Title: Riboflavin synthase (At2g20690) in Arabidopsis thaliana

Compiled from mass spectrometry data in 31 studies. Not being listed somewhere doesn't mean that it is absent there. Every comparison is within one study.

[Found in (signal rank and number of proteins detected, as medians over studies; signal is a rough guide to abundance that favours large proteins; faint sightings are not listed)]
- shoot [rank 920 of 6100 (2 studies, 760 to 1100)]
- rosette [rank 1300 of 3800 (3 studies, 610 to 1900)]
- seedling [rank 1500 of 5200 (6 studies, 1100 to 2200)]
- seed [rank 1800 of 7800 (1 study)]
- root [rank 2000 of 7100 (2 studies)]
- leaf [rank 1300 of 2600 (9 studies, middle half 770 to 1700)]
- whole plant [rank 2000 of 4800 (4 studies, 1100 to 3700)]
- cultured cells [rank 2100 of 5100 (2 studies, 1600 to 2700)]
- cell suspension culture [rank 2300 of 4800 (1 study)]
- dry seed [rank 1700 of 2800 (1 study)]

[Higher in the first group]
- 24 h white light vs 0 h (etiolated), in whole seedlings of Arabidopsis thaliana Col-0 grown 3 days in the dark: 2.3× (n=3)
- 48 h white light vs 0 h (etiolated), in whole seedlings of Arabidopsis thaliana Col-0 grown 3 days in the dark: 3.4× (n=3)
- 72 h white light vs 0 h (etiolated), in whole seedlings of Arabidopsis thaliana Col-0 grown 3 days in the dark: 2.3× (n=3)
- 96 h white light vs 0 h (etiolated), in whole seedlings of Arabidopsis thaliana Col-0 grown 3 days in the dark: 3.1× (n=3)
- carbon starvation vs control with carbon, in Arabidopsis thaliana Col-0 plants: 1.8× (n=4)